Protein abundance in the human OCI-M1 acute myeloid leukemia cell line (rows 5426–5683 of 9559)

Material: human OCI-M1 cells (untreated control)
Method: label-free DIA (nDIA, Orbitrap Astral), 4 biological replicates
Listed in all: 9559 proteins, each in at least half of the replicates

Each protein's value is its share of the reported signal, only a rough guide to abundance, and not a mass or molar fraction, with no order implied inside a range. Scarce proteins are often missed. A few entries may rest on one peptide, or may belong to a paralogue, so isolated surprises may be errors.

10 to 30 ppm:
AAMDC [Q9H7C9]; ABCB6 [Q9NP58]; ACAD10 [Q6JQN1]; ACTR6 [Q9GZN1]; ADAM9 [Q13443]; AGAP1 [Q9UPQ3]; AKR1C2 [P52895]; ALKBH2 [Q6NS38].
ANAPC16 [Q96DE5]; ANKLE1 [Q8NAG6]; ANKLE2 [Q86XL3]; ANKRD50 [Q9ULJ7]; AP3S2 [P59780]; ARHGAP12 [Q8IWW6]; ARHGAP9 [Q9BRR9]; ARID3B [Q8IVW6].
ARID4B [Q4LE39]; ARL6IP6 [Q8N6S5]; ATF2 [P15336]; ATF7 [P17544]; ATP11B [Q9Y2G3]; ATP11C [Q8NB49]; ATR [Q13535]; BBX [Q8WY36].
BORCS7 [Q96B45]; BRD7 [Q9NPI1]; BRD9 [Q9H8M2]; BRWD1 [Q9NSI6]; C1D [Q13901]; C1GALT1C1 [Q96EU7]; C1orf174 [Q8IYL3]; C6orf89 [Q6UWU4].
CAMSAP1 [Q5T5Y3]; CAPN15 [O75808]; CCDC85C [A6NKD9]; CCNY [Q8ND76]; CD99 [P14209]; CDC7 [O00311]; CDCA2 [Q69YH5]; CDR2 [Q01850].
CENPU [Q71F23]; CEP55 [Q53EZ4]; CEP97 [Q8IW35]; CHD2 [O14647]; CIAO3 [Q9H6Q4]; CLN5 [O75503]; CLYBL [Q8N0X4]; COBLL1 [Q53SF7].
COMMD6 [Q7Z4G1]; COX16 [Q9P0S2]; CPNE8 [Q86YQ8]; CRIPT [Q9P021]; CRTC2 [Q53ET0]; CSTA [P01040]; DAPK1 [P53355]; DDA1 [Q9BW61].
DENND4A [Q7Z401]; DENND4B [O75064]; DENND4C [Q5VZ89]; DGAT1 [O75907]; DISP2 [A7MBM2]; DOCK9 [Q9BZ29]; ECM1 [Q16610]; EDRF1 [Q3B7T1].
ENDOD1 [O94919]; ERCC5 [P28715]; EXD2 [Q9NVH0]; EXT2 [Q93063]; EXTL2 [Q9UBQ6]; FAM210B [Q96KR6]; FBXO4 [Q9UKT5]; FGFR1OP2 [Q9NVK5].
FITM2 [Q8N6M3]; FLCN [Q8NFG4]; FRA10AC1 [Q70Z53]; FYCO1 [Q9BQS8]; GAB2 [Q9UQC2]; GAMT [Q14353]; GNG8 [Q9UK08]; GOLGA4 [Q13439].
GOLM2 [Q6P4E1]; GORASP1 [Q9BQQ3]; GPALPP1 [Q8IXQ4]; GPATCH1 [Q9BRR8]; GRB10 [Q13322]; GTPBP2 [Q9BX10]; GTPBP3 [Q969Y2]; H2AX [P16104].
HAUS8 [Q9BT25]; HEMGN [Q9BXL5]; HIC2 [Q96JB3]; HIRIP3 [Q9BW71]; HLA-E [P13747]; HMG20B [Q9P0W2]; HOMER1 [Q86YM7]; HOXC10 [Q9NYD6].
ICAM4 [Q14773]; IGFLR1 [Q9H665]; ILRUN [Q9H6K1]; INIP [Q9NRY2]; INPP5B [P32019]; IP6K1 [Q92551]; IQSEC1 [Q6DN90]; IRF2 [P14316].
ITGAV [P06756]; KAT5 [Q92993]; KATNB1 [Q9BVA0]; KCTD5 [Q9NXV2]; KDM5B [Q9UGL1]; KIAA1191 [Q96A73]; KIF1A [Q12756]; KIF3B [O15066].
KMT2D [O14686]; LAMB2 [P55268]; LENG9 [Q96B70]; LPIN1 [Q14693]; MAD2L1BP [Q15013]; MAP1A [P78559]; MAPK4 [P31152]; MARCKS [P29966].
MB21D2 [Q8IYB1]; MED18 [Q9BUE0]; MED28 [Q9H204]; MED31 [Q9Y3C7]; MED8 [Q96G25]; MERTK [Q12866]; METTL14 [Q9HCE5]; METTL9 [Q9H1A3].
MIS18A [Q9NYP9]; MMACHC [Q9Y4U1]; MMADHC [Q9H3L0]; MRPL35 [Q9NZE8]; MRTFB [Q9ULH7]; MSL1 [Q68DK7]; MTFR2 [Q6P444]; NAA16 [Q6N069].
NAT1 [P18440]; NBR1 [Q14596]; NCAPH2 [Q6IBW4]; NCOR1 [O75376]; NET1 [Q7Z628]; NFIC [P08651]; NISCH [Q9Y2I1]; NME4 [O00746].
NNMT [P40261]; NOTCH1 [P46531]; NSD2 [O96028]; NSMCE2 [Q96MF7]; NSUN5P2 [Q63ZY6]; NSUN6 [Q8TEA1]; NUMBL [Q9Y6R0]; OGFOD3 [Q6PK18].
OMA1 [Q96E52]; ORC6 [Q9Y5N6]; OTUD7B [Q6GQQ9]; PARP12 [Q9H0J9]; PDSS1 [Q5T2R2]; PGM2L1 [Q6PCE3]; PI4KB [Q9UBF8]; PIK3CA [P42336].
PINX1 [Q96BK5]; PLSCR1 [O15162]; PPP1R2B [Q6NXS1]; PPP1R35 [Q8TAP8]; PRAME [P78395]; PRDM10 [Q9NQV6]; PRPF18 [Q99633]; PRSS21 [Q9Y6M0].
PRXL2B [Q8TBF2]; PTEN [P60484]; PTK2B [Q14289]; PUS10 [Q3MIT2]; PYGO2 [Q9BRQ0]; RABAC1 [Q9UI14]; RAD51 [Q06609]; RASGRP2 [Q7LDG7].
RBMX2 [Q9Y388]; RCCD1 [A6NED2]; RCE1 [Q9Y256]; RELCH [Q9P260]; RIC8B [Q9NVN3]; RLF [Q13129]; RNASEH1 [O60930]; RNF113B [Q8IZP6].
RNF126 [Q9BV68]; RPS6KA4 [O75676]; RSBN1 [Q5VWQ0]; RUFY2 [Q8WXA3]; RXRA [P19793]; SELENOS [Q9BQE4]; SESN3 [P58005]; SETMAR [Q53H47].
SIAE [Q9HAT2]; SIGLEC6 [O43699]; SIK3 [Q9Y2K2]; SIRT5 [Q9NXA8]; SLC17A5 [Q9NRA2]; SLC17A9 [Q9BYT1]; SLC18B1 [Q6NT16]; SLC67A1 [Q96BI1].
SLC6A6 [P31641]; SLC7A6 [Q92536]; SMURF1 [Q9HCE7]; SNIP1 [Q8TAD8]; SNX18 [Q96RF0]; SNX8 [Q9Y5X2]; SP110 [Q9HB58]; SPG11 [Q96JI7].
SRFBP1 [Q8NEF9]; STBD1 [O95210]; STK38L [Q9Y2H1]; STON2 [Q8WXE9]; STX18 [Q9P2W9]; SUMF1 [Q8NBK3]; SYNGR1 [O43759]; SYS1 [Q8N2H4].
TADA1 [Q96BN2]; TAF6 [P49848]; TAF6L [Q9Y6J9]; TAOK2 [Q9UL54]; TBCEL [Q5QJ74]; TBXAS1 [P24557]; TCF12 [Q99081]; TCF20 [Q9UGU0].
TGFBR1 [P36897]; TLCD4 [Q96MV1]; TLK2 [Q86UE8]; TMED3 [Q9Y3Q3]; TMEM131 [Q92545]; TMEM167B [Q9NRX6]; TNC [P24821]; TNFAIP8 [O95379].
TOP3A [Q13472]; TOPBP1 [Q92547]; TPST2 [O60704]; TSSC4 [Q9Y5U2]; TTC5 [Q8N0Z6]; TUT4 [Q5TAX3]; TYMP [P19971]; UBB/UBC [P0CG47].
UBE2H [P62256]; USP22 [Q9UPT9]; USP25 [Q9UHP3]; USP40 [Q9NVE5]; VCAN [P13611]; WDR13 [Q9H1Z4]; WDR41 [Q9HAD4]; WDR73 [Q6P4I2].
WRAP73 [Q9P2S5]; YBEY [P58557]; ZBTB32 [Q9Y2Y4]; ZBTB33 [Q86T24]; ZEB2 [O60315]; ZFAND6 [Q6FIF0]; ZFYVE1 [Q9HBF4]; ZFYVE16 [Q7Z3T8].
ZFYVE19 [Q96K21]; ZGPAT [Q8N5A5].